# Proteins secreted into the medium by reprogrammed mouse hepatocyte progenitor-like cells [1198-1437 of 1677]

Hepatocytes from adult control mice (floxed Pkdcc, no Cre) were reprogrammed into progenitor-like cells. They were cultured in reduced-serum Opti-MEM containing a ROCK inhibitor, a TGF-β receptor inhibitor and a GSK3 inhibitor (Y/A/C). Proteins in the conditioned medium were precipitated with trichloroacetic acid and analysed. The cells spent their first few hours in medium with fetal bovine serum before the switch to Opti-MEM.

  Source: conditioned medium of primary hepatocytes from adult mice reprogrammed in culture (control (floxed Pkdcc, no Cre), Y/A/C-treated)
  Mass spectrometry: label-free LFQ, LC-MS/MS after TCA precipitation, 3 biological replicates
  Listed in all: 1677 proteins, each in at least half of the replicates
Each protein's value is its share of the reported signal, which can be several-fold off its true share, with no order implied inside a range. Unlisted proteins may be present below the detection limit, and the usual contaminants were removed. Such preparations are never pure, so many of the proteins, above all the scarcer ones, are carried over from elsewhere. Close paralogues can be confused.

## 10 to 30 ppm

| gene | protein | annotated in |
| --- | --- | --- |
| Abat | 4-aminobutyrate aminotransferase, mitochondrial | mitochondrion |
| Acads | Short-chain specific acyl-CoA dehydrogenase, mitochondrial | mitochondrion |
| Acat1 | Acetyl-CoA acetyltransferase, mitochondrial | mitochondrion |
| Acot2 | Acyl-coenzyme A thioesterase 2, mitochondrial | mitochondrion |
| Actr1a | Alpha-centractin | cytoplasm and cytoskeleton |
| Acy1 | Aminoacylase-1 | cytoplasm |
| Adgrg1 | Adhesion G-protein coupled receptor G1 | cell membrane and secreted |
| Adpgk | ADP-dependent glucokinase | secreted |
| Adprs | ADP-ribosylhydrolase ARH3 | nucleus and cytoplasm |
| Ankfy1 | Rabankyrin-5 | cytoplasm and endosome membrane |
| Ap1g1 | AP-1 complex subunit gamma-1 | Golgi and cytoplasmic vesicle |
| Ap2a1 | AP-2 complex subunit alpha-1 | cell membrane and membrane |
| Ap2m1 | AP-2 complex subunit mu | cell membrane and membrane |
| Api5 | Apoptosis inhibitor 5 | nucleus and cytoplasm |
| Apof | Apolipoprotein F | secreted |
| Arhgap1 | Rho GTPase-activating protein 1 | cytoplasm |
| Arpc3 | Actin-related protein 2/3 complex subunit 3 | cytoplasm and cytoskeleton |
| Arrdc1 | Arrestin domain-containing protein 1 | cell membrane |
| Asph | Aspartyl/asparaginyl beta-hydroxylase | endoplasmic reticulum and sarcoplasmic reticulum membrane |
| Atp5f1c | ATP synthase F(1) complex subunit gamma, mitochondrial | mitochondrion |
| Atxn10 | Ataxin-10 | cytoplasm and perinuclear region |
| Bcam | Basal cell adhesion molecule | cell membrane |
| Bicd2 | Protein bicaudal D homolog 2 | Golgi and cytoplasm |
| Bles03 | UPF0696 protein C11orf68 homolog |  |
| Bzw2 | eIF5-mimic protein 1 | cytoplasm |
| C1qbp | Complement component 1 Q subcomponent-binding protein, mitochondrial | mitochondrion and nucleus |
| Capn1 | Calpain-1 catalytic subunit | cytoplasm and cell membrane |
| Caprin1 | Caprin-1 | cytoplasm and cytoplasmic ribonucleoprotein granule |
| Carhsp1 | Calcium-regulated heat stable protein 1 | cytoplasm and p-body |
| Cars1 | Cysteine--tRNA ligase, cytoplasmic | cytoplasm |
| Cask | Peripheral plasma membrane protein CASK | nucleus and cytoplasm |
| Cbr3 | Carbonyl reductase [NADPH] 3 | cytoplasm |
| Cfp | Properdin | secreted |
| Cnbp | CCHC-type zinc finger nucleic acid binding protein | nucleus and cytoplasm |
| Cnn2 | Calponin-2 |  |
| Col4a5 |  |  |
| Copz1 | Coatomer subunit zeta-1 | cytoplasm and Golgi |
| Coq6 | Ubiquinone biosynthesis monooxygenase COQ6, mitochondrial | mitochondrion and Golgi |
| Coq9 | Ubiquinone biosynthesis protein COQ9, mitochondrial | mitochondrion |
| Cpne3 | Copine-3 | nucleus and cytoplasm |
| Csde1 | Cold shock domain-containing protein E1 | cytoplasm and stress granule |
| Ctps1 | CTP synthase 1 | cytoplasm and cytosol |
| Cul1 | Cullin-1 |  |
| Cyfip1 | Cytoplasmic FMR1-interacting protein 1 | cytoplasm and perinuclear region |
| Ddx1 | ATP-dependent RNA helicase DDX1 | nucleus and cytoplasm |
| Dip2b | Disco-interacting protein 2 homolog B | cell projection and dendrite |
| Dlg1 | Disks large homolog 1 | cell membrane and basolateral cell membrane |
| Dlst | Dihydrolipoyllysine-residue succinyltransferase component of 2-oxoglutarate dehydrogenase complex, mitochondrial | mitochondrion and nucleus |
| Dusp3 | Dual specificity protein phosphatase 3 | nucleus and cytoplasm |
| Echdc1 | Ethylmalonyl-CoA decarboxylase | cytoplasm and cytosol |
| Egflam | Pikachurin | secreted and extracellular space |
| Eif1/Eif1b | Eukaryotic translation initiation factor 1 | cytoplasm |
| Eif4g1 | Eukaryotic translation initiation factor 4 gamma 1 | cytoplasm and nucleus |
| Eif4g2 | Eukaryotic translation initiation factor 4 gamma 2 |  |
| Eif5b | Eukaryotic translation initiation factor 5B | cytoplasm |
| Eps15l1 | Epidermal growth factor receptor substrate 15-like 1 | cell membrane and nucleus |
| Fam20b | Glycosaminoglycan xylosylkinase | Golgi |
| Fam3a | Protein FAM3A | secreted |
| Farsa | Phenylalanine--tRNA ligase alpha subunit | cytoplasm |
| Fbln1 | Fibulin-1 | secreted and extracellular space |
| Fis1 | Mitochondrial fission 1 protein | mitochondrion and peroxisome |
| Fkbp4 | Peptidyl-prolyl cis-trans isomerase FKBP4 | cytoplasm and cytosol |
| Fscn1 | Fascin | cytoplasm and cytosol |
| Fstl3 | Follistatin-related protein 3 | secreted and nucleus |
| Fstl4 | Follistatin-related protein 4 | secreted |
| G6pdx | Glucose-6-phosphate 1-dehydrogenase X | cytoplasm and cytosol |
| Gamt | Guanidinoacetate N-methyltransferase | cell projection and microvillus |
| Gbe1 | 1,4-alpha-glucan-branching enzyme |  |
| Gcn1 | Stalled ribosome sensor GCN1 | cytoplasm |
| Get3 | ATPase GET3 | cytoplasm and endoplasmic reticulum |
| Glyat | Glycine N-acyltransferase | mitochondrion |
| Gmds | GDP-mannose 4,6 dehydratase |  |
| Gnas | Guanine nucleotide-binding protein G(s) subunit alpha isoforms XLas | cell membrane and apical cell membrane |
| Gnpnat1 | Glucosamine 6-phosphate N-acetyltransferase | Golgi and endosome membrane |
| Gorasp2 | Golgi reassembly-stacking protein 2 | Golgi and endoplasmic reticulum |
| Gpx3 | Glutathione peroxidase 3 | secreted |
| Gsn | Gelsolin | cytoplasm and cytoskeleton |
| Gspt1 | Eukaryotic peptide chain release factor GTP-binding subunit ERF3A |  |
| Gstt2 | Glutathione S-transferase theta-2 | cytoplasm and cytosol |
| Gxylt1 | Glucoside xylosyltransferase 1 | membrane |
| Hdac2 | Histone deacetylase 2 | nucleus and cytoplasm |
| Hdhd2 | Haloacid dehalogenase-like hydrolase domain-containing protein 2 |  |
| Hibch | 3-hydroxyisobutyryl-CoA hydrolase, mitochondrial | mitochondrion |
| Hint2 | Adenosine 5'-monophosphoramidase HINT2 | mitochondrion |
| Hk1 | Hexokinase-1 | mitochondrion and cytoplasm |
| Hmgb1 | High mobility group protein B1 | nucleus and cytoplasm |
| Hnrnpr | Heterogeneous nuclear ribonucleoprotein Q |  |
| Hpcal1 | Hippocalcin-like protein 1 | membrane |
| Hs3st3b1/Hs3st3a1/Hs3st6 | Heparan sulfate glucosamine 3-O-sulfotransferase 3B1 | Golgi |
| Huwe1 | E3 ubiquitin-protein ligase HUWE1 | cytoplasm and nucleus |
| Igdcc4 | Immunoglobulin superfamily DCC subclass member 4 | cell membrane |
| Ilk | Scaffold protein ILK | cell junction and focal adhesion |
| Isoc1 | Isochorismatase domain-containing protein 1 |  |
| Itpa | Inosine triphosphate pyrophosphatase | cytoplasm |
| Jup | Junction plakoglobin | cell junction and adherens junction |
| Kif5b | Kinesin-1 heavy chain | cytoplasm and cytoskeleton |
| L3hypdh | Trans-L-3-hydroxyproline dehydratase |  |
| Lifr | Leukemia inhibitory factor receptor | cell membrane and secreted |
| Lin7c | Protein lin-7 homolog C | cell membrane and basolateral cell membrane |
| Lmcd1 | LIM and cysteine-rich domains protein 1 | cytoplasm and nucleus |
| Lrp6 | Low-density lipoprotein receptor-related protein 6 | cell membrane and endoplasmic reticulum |
| Lzic | Protein LZIC |  |
| Magoh/Magohb | Protein mago nashi homolog | nucleus and cytoplasm |
| Mars1 | Methionine--tRNA ligase, cytoplasmic | cytoplasm and cytosol |
| Mbl2 | Mannose-binding protein C | secreted |
| Mccc1 | Methylcrotonoyl-CoA carboxylase subunit alpha, mitochondrial | mitochondrion |
| Memo1 | Protein MEMO1 |  |
| Mesd | LRP chaperone MESD | endoplasmic reticulum |
| Mix23 | Protein MIX23 |  |
| Mpst | 3-mercaptopyruvate sulfurtransferase | cytoplasm and mitochondrion |
| Mri1 | Methylthioribose-1-phosphate isomerase | cytoplasm and nucleus |
| Msln | Mesothelin | cell membrane and Golgi |
| Mta2 | Metastasis-associated protein MTA2 | nucleus |
| Mvb12a | Multivesicular body subunit 12A | cytoplasm and cytoskeleton |
| Myh10 | Myosin-10 | cell projection and lamellipodium |
| Myo1c | Unconventional myosin-Ic | cytoplasm and nucleus |
| Myo6 | Unconventional myosin-VI | Golgi and nucleus |
| Nampt | Nicotinamide phosphoribosyltransferase | nucleus and cytoplasm |
| Napa | Alpha-soluble NSF attachment protein | cell membrane |
| Nectin2 | Nectin-2 | cell membrane |
| Nedd4l | E3 ubiquitin-protein ligase NEDD4-like | cytoplasm and Golgi |
| Niban2 | Protein Niban 2 | cytoplasm and cytosol |
| Nlrx1 | NLR family member X1 | mitochondrion |
| Npepl1 | Probable aminopeptidase NPEPL1 |  |
| Nqo2 | Ribosyldihydronicotinamide dehydrogenase [quinone] | cytoplasm |
| Nudc | Nuclear migration protein nudC | cytoplasm and cytoskeleton |
| Nudt21 | Cleavage and polyadenylation specificity factor subunit 5 | nucleus and cytoplasm |
| Ogdh | 2-oxoglutarate dehydrogenase complex component E1 | mitochondrion and nucleus |
| Ola1 | Obg-like ATPase 1 | cytoplasm and nucleus |
| Olfml3 | Olfactomedin-like protein 3 | secreted |
| Opa1 | Dynamin-like GTPase OPA1, mitochondrial | mitochondrion |
| Ostf1 | Osteoclast-stimulating factor 1 | cytoplasm |
| Pak2 | Serine/threonine-protein kinase PAK 2 | cytoplasm and nucleus |
| Parp3 | Protein mono-ADP-ribosyltransferase PARP3 | nucleus and chromosome |
| Pdgfb | Platelet-derived growth factor subunit B | secreted |
| Pdha1 | Pyruvate dehydrogenase E1 component subunit alpha, somatic form, mitochondrial | mitochondrion |
| Pdlim1 | PDZ and LIM domain protein 1 | cytoplasm and cytoskeleton |
| Pgrmc2 | Membrane-associated progesterone receptor component 2 | membrane and nucleus |
| Phpt1 | 14 kDa phosphohistidine phosphatase | cytoplasm |
| Plod2 | Procollagen-lysine,2-oxoglutarate 5-dioxygenase 2 | rough endoplasmic reticulum membrane |
| Plpbp | Pyridoxal phosphate homeostasis protein |  |
| Plscr1 | Phospholipid scramblase 1 | cell membrane and nucleus |
| Pltp | Phospholipid transfer protein | secreted and nucleus |
| Pofut2 | GDP-fucose protein O-fucosyltransferase 2 | endoplasmic reticulum and Golgi |
| Ppa2 | Inorganic pyrophosphatase 2, mitochondrial | mitochondrion |
| Ppcs | Phosphopantothenate--cysteine ligase |  |
| Ppm1a | Protein phosphatase 1A | nucleus and cytoplasm |
| Ppp2r2a | Serine/threonine-protein phosphatase 2A 55 kDa regulatory subunit B alpha isoform |  |
| Ppp6c | Serine/threonine-protein phosphatase 6 catalytic subunit | mitochondrion and cytoplasm |
| Prmt5 | Protein arginine N-methyltransferase 5 | cytoplasm and nucleus |
| Psmb8 | Proteasome subunit beta type-8 | cytoplasm and nucleus |
| Psmc6 | 26S proteasome regulatory subunit 10B | cytoplasm and nucleus |
| Psmd14 | 26S proteasome non-ATPase regulatory subunit 14 |  |
| Psmd4 | 26S proteasome non-ATPase regulatory subunit 4 |  |
| Ptpa | Serine/threonine-protein phosphatase 2A activator | cytoplasm and nucleus |
| Ptpn11 | Tyrosine-protein phosphatase non-receptor type 11 | cytoplasm |
| Puf60 | Poly(U)-binding-splicing factor PUF60 | nucleus |
| Pura | Transcriptional activator protein Pur-alpha | nucleus |
| Qars1 | Glutamine--tRNA ligase | cytoplasm and cytosol |
| Rab10 | Ras-related protein Rab-10 | cytoplasmic vesicle membrane and Golgi |
| Raly | RNA-binding protein Raly | nucleus |
| Rarres1 | Retinoic acid receptor responder (tazarotene induced) 1 |  |
| Rbm8a | RNA-binding protein 8A | nucleus and cytoplasm |
| Rbpms | RNA-binding protein with multiple splicing | nucleus and cytoplasm |
| Rcn1 | Reticulocalbin-1 | endoplasmic reticulum |
| Reg1 | Lithostathine-1 | secreted |
| Rgmb | Repulsive guidance molecule B | cell membrane and membrane raft |
| Rmdn1 | Regulator of microtubule dynamics protein 1 | cytoplasm and cytoskeleton |
| Rpl19 | Large ribosomal subunit protein eL19 | cytoplasm |
| Rpl22 | Large ribosomal subunit protein eL22 | cytoplasm |
| Rpl27 | Large ribosomal subunit protein eL27 | cytoplasm and cytosol |
| Rpl32 | Large ribosomal subunit protein eL32 | cytoplasm |
| Rpl7 | Large ribosomal subunit protein uL30 | cytoplasm |
| Rtn3 | Reticulon-3 | endoplasmic reticulum and Golgi |
| Rtn4rl1 | Reticulon-4 receptor-like 1 | cell membrane and membrane raft |
| S100a6 | Protein S100-A6 | nucleus and cytoplasm |
| Saa3 | Serum amyloid A-3 protein | secreted |
| Sacm1l | Phosphatidylinositol-3-phosphatase SAC1 | endoplasmic reticulum and Golgi |
| Sart3 | Spliceosome associated factor 3, U4/U6 recycling protein | nucleus and nucleoplasm |
| Sec13 | Protein SEC13 homolog | cytoplasmic vesicle and copii-coated vesicle membrane |
| Sec22b | Vesicle-trafficking protein SEC22b | endoplasmic reticulum and Golgi |
| Sephs1 | Selenide, water dikinase 1 | cell membrane and nucleus |
| Serbp1 | SERPINE1 mRNA-binding protein 1 | cytoplasm and nucleus |
| Serpina6 | Corticosteroid-binding globulin | secreted |
| Serpinb6b | NK13 |  |
| Serpinb9 | Leukocyte elastase inhibitor |  |
| Sfrp4 | Secreted frizzled-related sequence protein 4 | secreted |
| Sirt2 | NAD-dependent protein deacetylase sirtuin-2 | nucleus and cytoplasm |
| Smc1a | Structural maintenance of chromosomes protein 1A | nucleus and chromosome |
| Snu13 | NHP2-like protein 1 | nucleus and nucleolus |
| Snx6 | Sorting nexin-6 | early endosome membrane and cytoplasmic vesicle |
| Ssb | Lupus La protein homolog | nucleus |
| Stip1 | Stress-induced-phosphoprotein 1 | cytoplasm and nucleus |
| Sucla2 | Succinate--CoA ligase [ADP-forming] subunit beta, mitochondrial | mitochondrion |
| Tbcd | Tubulin-specific chaperone D | cell junction and tight junction |
| Tfg | TFG protein |  |
| Tjp2 | Tight junction protein 2 | cell junction and adherens junction |
| Tmed5 | Transmembrane emp24 domain-containing protein 5 | endoplasmic reticulum and Golgi |
| Tmod3 | Tropomodulin-3 | cytoplasm and cytoskeleton |
| Tnfrsf12a | Tumor necrosis factor receptor superfamily member 12A | membrane |
| Tnks1bp1 | 182 kDa tankyrase-1-binding protein | nucleus and cytoplasm |
| Tnpo1 | Transportin-1 | cytoplasm and nucleus |
| Tor2a | Torsin-2A | endoplasmic reticulum |
| Tst | Thiosulfate sulfurtransferase | mitochondrion |
| Txn2 | Thioredoxin, mitochondrial | mitochondrion |
| Uba3 | NEDD8-activating enzyme E1 catalytic subunit |  |
| Ube2z | Ubiquitin-conjugating enzyme E2 Z | cytoplasm and nucleus |
| Ufc1 | Ubiquitin-fold modifier-conjugating enzyme 1 |  |
| Ugt1a7 | UDP-glucuronosyltransferase 1A7 | endoplasmic reticulum |
| Uqcrc2 | Cytochrome b-c1 complex subunit 2, mitochondrial | mitochondrion |
| Vapa | Vesicle-associated membrane protein-associated protein A | endoplasmic reticulum and cell membrane |
| Vps36 | Vacuolar protein-sorting-associated protein 36 | cytoplasm and endosome |
| Wars1 | Tryptophan--tRNA ligase, cytoplasmic | cytoplasm |
| Xrcc5 | X-ray repair cross-complementing protein 5 | nucleus and nucleolus |
| Xylt2 | Xylosyltransferase 2 | Golgi and secreted |
| Yars1 | Tyrosine--tRNA ligase, cytoplasmic | cytoplasm and nucleus |

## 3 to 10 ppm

| gene name | protein | annotated in |
| --- | --- | --- |
| Adamtsl1 | ADAMTS-like protein 1 | secreted and extracellular space |
| Amdhd2 | N-acetylglucosamine-6-phosphate deacetylase |  |
| Arsb | Arylsulfatase B | lysosome and cell surface |
| Cacybp | Calcyclin-binding protein | nucleus and cytoplasm |
| Cmas | N-acylneuraminate cytidylyltransferase | nucleus |
| Col6a1 | Collagen alpha-1(VI) chain | secreted and extracellular space |
| Colec12 | Collectin-12 | membrane |
| Csrp1 | Cysteine and glycine-rich protein 1 | nucleus |
| Ctps2 | CTP synthase 2 |  |
| Dbn1 | Drebrin | cytoplasm and cell projection |
| Etfdh | Electron transfer flavoprotein-ubiquinone oxidoreductase, mitochondrial | mitochondrion |
| Gyg1 | Glycogenin-1 | cytoplasm and nucleus |
| Idi1 | Isopentenyl-diphosphate Delta-isomerase 1 | peroxisome |
| Myo18a | Unconventional myosin-XVIIIa | Golgi and cytoplasm |
| Pappa | Pappalysin-1 | secreted |
| QNG1 | Queuosine 5'-phosphate N-glycosylase/hydrolase |  |
| Rcc1 | Regulator of chromosome condensation | nucleus and chromosome |
| Rps10 | Small ribosomal subunit protein eS10 | cytoplasm and nucleus |
| Snrnp70 | U1 small nuclear ribonucleoprotein 70 kDa | nucleus and nucleoplasm |
| Suclg1 | Succinate--CoA ligase [ADP/GDP-forming] subunit alpha, mitochondrial | mitochondrion |
| Tmpo | Lamina-associated polypeptide 2, isoforms alpha/zeta | nucleus and chromosome |
| Tnfsf12 | Tumor necrosis factor ligand superfamily member 12 | cell membrane and secreted |
| Tubb6 | Tubulin beta-6 chain | cytoplasm and cytoskeleton |
| Usp9x | Ubiquitin carboxyl-terminal hydrolase 9X | cytoplasm and cytosol |